== 5-Aminoimidazole-4-carboxamide ribotide ==

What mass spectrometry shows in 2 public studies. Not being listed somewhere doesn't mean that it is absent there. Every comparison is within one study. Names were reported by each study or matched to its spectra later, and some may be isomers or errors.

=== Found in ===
larva (Danio rerio)  1 study
skeletal muscle (Mus musculus)  1 study
soft tissue sarcoma (Mus musculus)  1 study